Host proteome of whole adult Exaiptasia diaphana anemones without lipid nanoparticle feeding (1 to 193 of 3867)

Exaiptasia diaphana is a small sea anemone used as a laboratory model for reef-building corals because it can live with or without symbiotic dinoflagellate algae. These adults received no lipid nanoparticle supplement and include both symbiotic and algae-free (aposymbiotic) animals fed brine shrimp nauplii once or twice a week. Whole animals were homogenized and the algal cells were spun out, so the extract is mainly anemone host protein.

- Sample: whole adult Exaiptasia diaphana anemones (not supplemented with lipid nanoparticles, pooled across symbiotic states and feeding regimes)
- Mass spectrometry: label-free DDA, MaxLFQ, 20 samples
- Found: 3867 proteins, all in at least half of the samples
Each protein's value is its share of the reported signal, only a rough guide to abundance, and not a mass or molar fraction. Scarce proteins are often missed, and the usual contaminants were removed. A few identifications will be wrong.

| gene or accession | description | amount (ppm) |
| --- | --- | --- |
| KXJ21685.1 | Actin, cytoplasmic | 71000 |
| KXJ18166.1 | Histone H2A | 42000 |
| KXJ10749.1 | Histone H4 | 40000 |
| KXJ11681.1 | Actin, cytoplasmic | 25000 |
| KXJ23182.1 | Tubulin beta chain | 24000 |
| KXJ15232.1 | ZP domain-containing protein | 17000 |
| KXJ26610.1 | Actin, cytoplasmic | 12000 |
| KXJ20885.1 | Tubulin alpha-2/alpha-4 chain | 12000 |
| KXJ10757.1 | histone H3 | 11000 |
| KXJ10864.1 | Tubulin alpha-1C chain | 11000 |
| KXJ26569.1 | Myosin heavy chain, striated muscle | 11000 |
| KXJ17788.1 | Tubulin alpha chain, testis-specific | 8100 |
| KXJ25305.1 | Failed axon connections-like | 6500 |
| KXJ04906.1 | hypothetical protein AC249_AIPGENE8585 | 6500 |
| KXJ12409.1 | 14-3-3 protein zeta | 6300 |
| KXJ26778.1 | Protein disulfide-isomerase | 6100 |
| KXJ27896.1 | Carbonic anhydrase 2 | 6100 |
| KXJ07219.1 | Adenosylhomocysteinase | 5300 |
| KXJ24968.1 | ZP domain-containing protein | 5200 |
| KXJ29972.1 | Calpain-B | 5200 |
| KXJ12416.1 | Elongation factor 1-alpha | 5100 |
| KXJ23188.1 | hypothetical protein AC249_AIPGENE3884 | 4900 |
| KXJ28808.1 | Tropomyosin | 4800 |
| KXJ17784.1 | Tubulin alpha-1C chain | 4600 |
| KXJ23429.1 | Peptidyl-prolyl cis-trans isomerase | 4500 |
| KXJ21516.1 | 14-3-3 protein epsilon | 4500 |
| KXJ09152.1 | Guanine nucleotide-binding protein subunit beta-1 | 4200 |
| KXJ27376.1 | Phosphoenolpyruvate carboxykinase | 4200 |
| KXJ20472.1 | Glutamate dehydrogenase | 4000 |
| KXJ10692.1 | hypothetical protein AC249_AIPGENE11684 | 4000 |
| KXJ18065.1 | Catalase | 3900 |
| KXJ11047.1 | hypothetical protein AC249_AIPGENE7839 | 3800 |
| KXJ28230.1 | Heat shock cognate 71 kDa protein | 3500 |
| KXJ17204.1 | Glyceraldehyde-3-phosphate dehydrogenase | 3500 |
| KXJ26935.1 | Myosin light chain 6B | 3500 |
| KXJ11070.1 | hypothetical protein AC249_AIPGENE6048 | 3300 |
| KXJ07671.1 | Muscle LIM protein Mlp84B | 3200 |
| KXJ17071.1 | Myophilin | 3200 |
| KXJ16989.1 | ATP synthase subunit beta, mitochondrial | 3200 |
| KXJ14034.1 | Moesin/ezrin/radixin-like 1 | 3100 |
| KXJ10675.1 | Serotransferrin | 3100 |
| KXJ17388.1 | Major antigen | 2900 |
| KXJ25072.1 | Gelsolin-like protein 1 | 2700 |
| KXJ16138.1 | ATP synthase subunit alpha, mitochondrial | 2700 |
| KXJ12449.1 | 14-3-3 protein zeta | 2600 |
| KXJ19432.1 | 78 kDa glucose-regulated protein | 2500 |
| KXJ14509.1 | Na(+)/H(+) exchange regulatory cofactor NHE-RF2 | 2500 |
| KXJ28180.1 | Myosin regulatory light chain sqh | 2500 |
| KXJ21295.1 | Ubiquitin carboxyl-terminal hydrolase 48 | 2400 |
| KXJ28062.1 | Thymosin beta-b | 2400 |
| KXJ22190.1 | Myophilin | 2300 |
| KXJ27908.1 | Fructose-bisphosphate aldolase C | 2300 |
| KXJ28078.1 | Acyl-CoA-binding protein | 2100 |
| KXJ28016.1 | Death-associated protein kinase 3 | 2100 |
| KXJ15939.1 | Calcyphosin-like protein | 2000 |
| KXJ26213.1 | Sodium/potassium-transporting ATPase subunit beta-1 | 2000 |
| KXJ07051.1 | Universal stress protein Sll1388 | 1900 |
| KXJ16554.1 | hypothetical protein AC249_AIPGENE27249 | 1900 |
| KXJ10456.1 | Cofilin | 1900 |
| KXJ26577.1 | Myosin-10 | 1900 |
| KXJ17103.1 | Superoxide dismutase | 1900 |
| KXJ17072.1 | Transgelin | 1800 |
| KXJ28852.1 | Aldehyde dehydrogenase, mitochondrial | 1800 |
| KXJ26461.1 | CSC1-like protein | 1800 |
| KXJ25224.1 | hypothetical protein AC249_AIPGENE22517 | 1800 |
| KXJ20925.1 | Tubulin alpha-1 chain | 1700 |
| KXJ10547.1 | Ras-related protein Rab-7a | 1700 |
| KXJ18631.1 | Voltage-dependent anion-selective channel protein 2 | 1700 |
| KXJ23981.1 | Cubilin | 1700 |
| KXJ20004.1 | 60 kDa heat shock protein, mitochondrial | 1700 |
| KXJ24979.1 | hypothetical protein AC249_AIPGENE13913 | 1700 |
| KXJ21068.1 | Insoluble matrix shell protein 1 | 1700 |
| KXJ15785.1 | hypothetical protein AC249_AIPGENE8665 | 1600 |
| KXJ10810.1 | hypothetical protein AC249_AIPGENE28714 | 1600 |
| KXJ10832.1 | Tubulin polymerization-promoting protein family member 2 | 1600 |
| KXJ26812.1 | Neuroblast differentiation-associated protein AHNAK | 1600 |
| KXJ17598.1 | Gelsolin-like protein 1 | 1600 |
| KXJ21174.1 | Collagen alpha chain | 1500 |
| KXJ05943.1 | Golgi-associated plant pathogenesis-related protein 1 | 1500 |
| KXJ28298.1 | Myosin-2 essential light chain | 1500 |
| KXJ17517.1 | Ras-related protein Rab-1A | 1500 |
| KXJ20934.1 | Arginine kinase | 1500 |
| KXJ25044.1 | Gelsolin-like protein 2 | 1500 |
| KXJ29852.1 | Heat shock protein HSP 90-alpha 1 | 1400 |
| KXJ30179.1 | F-actin-capping protein subunit alpha | 1400 |
| KXJ12377.1 | 14-3-3 protein zeta/delta | 1400 |
| KXJ19497.1 | Ectin | 1400 |
| KXJ13132.1 | Collagen alpha-4(VI) chain | 1400 |
| KXJ20469.1 | 40S ribosomal protein SA | 1400 |
| KXJ28619.1 | Lethal(2) giant larvae protein-like 1 | 1400 |
| KXJ26384.1 | hypothetical protein AC249_AIPGENE11642 | 1300 |
| KXJ09141.1 | Alpha-enolase | 1300 |
| KXJ22209.1 | Calmodulin | 1300 |
| KXJ23319.1 | histone H3 | 1300 |
| KXJ27196.1 | Hemicentin-1 | 1300 |
| KXJ14832.1 | Citrate synthase, mitochondrial | 1300 |
| KXJ13722.1 | Neprilysin | 1300 |
| KXJ11808.1 | Ras-like GTP-binding protein Rho1 | 1300 |
| KXJ25384.1 | Endoplasmin | 1300 |
| KXJ30221.1 | Filamin-C | 1300 |
| KXJ19434.1 | Actin-depolymerizing factor 1 | 1300 |
| KXJ15108.1 | Tight junction protein ZO-1 | 1300 |
| KXJ29512.1 | Flotillin-1 | 1300 |
| KXJ14421.1 | Phosphoethanolamine N-methyltransferase 3 | 1200 |
| KXJ15998.1 | Malate dehydrogenase, mitochondrial | 1200 |
| KXJ14052.1 | Tropomyosin-1 | 1200 |
| KXJ27912.1 | Ribonuclease UK114 | 1200 |
| KXJ20477.1 | hypothetical protein AC249_AIPGENE24070 | 1200 |
| KXJ25377.1 | 60S ribosomal protein L18a | 1200 |
| KXJ19660.1 | Mechanosensory protein 2 | 1200 |
| KXJ16061.1 | Xanthine dehydrogenase | 1200 |
| KXJ29157.1 | Coronin-6 | 1200 |
| KXJ09412.1 | ADP,ATP carrier protein | 1200 |
| KXJ07907.1 | 60S acidic ribosomal protein P1 | 1200 |
| KXJ20422.1 | Sodium/potassium-transporting ATPase subunit alpha | 1200 |
| KXJ26287.1 | Reticulocalbin-3 | 1200 |
| KXJ16173.1 | putative aminopeptidase W07G4.4 | 1200 |
| KXJ18431.1 | Cytochrome c oxidase subunit 4 isoform 1, mitochondrial | 1100 |
| KXJ19459.1 | hypothetical protein AC249_AIPGENE1092 | 1100 |
| KXJ20343.1 | Spectrin alpha chain, non-erythrocytic 1 | 1100 |
| KXJ19679.1 | Calumenin-A | 1100 |
| KXJ29117.1 | Guanine nucleotide-binding protein subunit alpha-11 | 1100 |
| KXJ29830.1 | Chloride intracellular channel protein 4 | 1100 |
| KXJ27640.1 | 60S acidic ribosomal protein P0 | 1100 |
| KXJ10965.1 | Serine hydroxymethyltransferase, mitochondrial | 1100 |
| KXJ20379.1 | Profilin | 1100 |
| KXJ10401.1 | Universal stress protein Slr1101 | 1100 |
| KXJ17716.1 | Actin-related protein 2/3 complex subunit 4 | 1100 |
| KXJ19980.1 | 10 kDa heat shock protein, mitochondrial | 1100 |
| KXJ27585.1 | Flotillin-2a | 1100 |
| KXJ24948.1 | 40S ribosomal protein S25 | 1100 |
| KXJ05538.1 | Filamin-C, partial | 1100 |
| KXJ21842.1 | 40S ribosomal protein S20 | 1100 |
| KXJ26276.1 | Elongation factor 2 | 1100 |
| KXJ15760.1 | hypothetical protein AC249_AIPGENE8654 | 1000 |
| KXJ07021.1 | 60S ribosomal protein L4-1 | 1000 |
| KXJ06383.1 | Cytochrome c oxidase subunit 6B1 | 1000 |
| KXJ21637.1 | Calmodulin | 1000 |
| KXJ15311.1 | Spectrin beta chain, non-erythrocytic 1 | 1000 |
| KXJ18477.1 | hypothetical protein AC249_AIPGENE27968 | 1000 |
| KXJ17161.1 | Protein disulfide-isomerase A6 | 1000 |
| KXJ27094.1 | Ras-related protein Rab-11A | 1000 |
| KXJ15278.1 | hypothetical protein AC249_AIPGENE14678 | 1000 |
| KXJ08669.1 | Core histone macro-H2A.1 | 1000 |
| KXJ17767.1 | Alpha-actinin-1 | 1000 |
| KXJ21168.1 | Sorcin | 1000 |
| KXJ16777.1 | 40S ribosomal protein S8 | 980 |
| KXJ26264.1 | Elongation factor 2 | 980 |
| KXJ26832.1 | Rho GDP-dissociation inhibitor 1 | 980 |
| KXJ25978.1 | Protein disulfide-isomerase A3 | 960 |
| KXJ13043.1 | DBH-like monooxygenase protein 2-like | 950 |
| KXJ07672.1 | Cysteine and glycine-rich protein 2 | 950 |
| KXJ25976.1 | 40S ribosomal protein S6 | 940 |
| KXJ08617.1 | 60S ribosomal protein L11 | 940 |
| KXJ25385.1 | Rab GDP dissociation inhibitor beta | 940 |
| KXJ22240.1 | Calmodulin-like protein 3 | 920 |
| KXJ11830.1 | Transketolase | 920 |
| KXJ29439.1 | 60S ribosomal protein L23a | 920 |
| KXJ24965.1 | Eukaryotic initiation factor 4A-I | 920 |
| KXJ29012.1 | Clathrin heavy chain 1 | 910 |
| KXJ28819.1 | Cytochrome c oxidase subunit 5A, mitochondrial | 900 |
| KXJ15389.1 |  | 900 |
| KXJ14640.1 | Aspartate aminotransferase, cytoplasmic | 900 |
| KXJ19813.1 | 60S ribosomal protein L22 | 890 |
| KXJ19217.1 | Peroxiredoxin-4 | 890 |
| KXJ11283.1 | Malate synthase | 890 |
| KXJ15251.1 | Methylmalonate-semialdehyde dehydrogenase [acylating], mitochondrial | 890 |
| KXJ09692.1 | Plastin-1 | 870 |
| KXJ26714.1 | Calreticulin | 870 |
| KXJ26463.1 | Phosphoglycerate kinase | 870 |
| KXJ13570.1 | S-adenosylmethionine synthase isoform type-2 | 870 |
| KXJ28402.1 | Calnexin | 860 |
| KXJ22150.1 | Triosephosphate isomerase | 850 |
| KXJ25522.1 | Myosin regulatory light chain RLC-A | 840 |
| KXJ27229.1 | F-actin-capping protein subunit beta | 840 |
| KXJ22117.1 | Ras-related protein Rab-2 | 840 |
| KXJ26481.1 | putative chitinase 3 | 830 |
| KXJ13320.1 | 40S ribosomal protein S30 | 830 |
| KXJ28999.1 | Phosphoenolpyruvate phosphomutase | 830 |
| KXJ16362.1 | Aspartate aminotransferase, mitochondrial | 830 |
| KXJ27958.1 | Neurocalcin-like | 810 |
| KXJ15114.1 | putative aconitate hydratase, mitochondrial | 810 |
| KXJ16478.1 | 60S ribosomal protein L27a | 810 |
| KXJ13642.1 | 40S ribosomal protein S18 | 810 |
| KXJ27124.1 | Selenium-binding protein 1 | 790 |
| KXJ21296.1 | putative cysteine desulfurase | 790 |
| KXJ27735.1 | Ankyrin-2 | 780 |
| KXJ20028.1 | Transmembrane protease serine 9 | 780 |
| KXJ18063.1 | Guanine nucleotide-binding protein subunit beta-like protein | 770 |
| KXJ21791.1 | Heterogeneous nuclear ribonucleoproteins A1-like | 770 |
| KXJ26918.1 | hypothetical protein AC249_AIPGENE16477 | 770 |
| KXJ06469.1 | D-3-phosphoglycerate dehydrogenase | 770 |
| KXJ11277.1 | Isocitrate lyase | 770 |

Cytoplasmic actins, core histones and tubulins lead the list, with the muscle proteins striated-muscle myosin heavy chain, tropomyosin and myophilin close behind, consistent with the anemone's muscular body wall. Carbonic anhydrase 2 ranks high, which fits its known role in supplying inorganic carbon in cnidarians. Because the list pools symbiotic and aposymbiotic animals, proteins that depend on symbiotic state are averaged across both.